## FIP AT5g02160 in Arabidopsis thaliana

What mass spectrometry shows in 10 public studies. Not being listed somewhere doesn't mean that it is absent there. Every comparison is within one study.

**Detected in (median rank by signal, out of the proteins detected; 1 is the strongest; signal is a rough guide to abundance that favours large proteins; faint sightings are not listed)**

• leaf — no. 250 of 1800 (6 studies, 210 to 490)

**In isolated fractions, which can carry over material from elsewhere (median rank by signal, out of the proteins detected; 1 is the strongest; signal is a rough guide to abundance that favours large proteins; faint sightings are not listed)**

• leaf, thylakoid membranes — no. 81 of 1100 (3 studies, 57 to 260)

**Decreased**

• iron deficiency vs control [rosette leaves of hydroponically grown Arabidopsis thaliana Col-0 plants]: 1.6x (n=4)
• simultaneous copper and iron deficiency vs control [rosette leaves of hydroponically grown Arabidopsis thaliana Col-0 plants]: 1.8x (n=4)
• lincomycin vs untreated, in Col-0 [6-day-old Arabidopsis thaliana Col-0 seedlings]: quantified only in Col-0 control (n=3)
• lincomycin vs untreated, in gun1-102 mutant [6-day-old Arabidopsis thaliana gun1-102 mutant seedlings]: quantified only in gun1 control (n=3)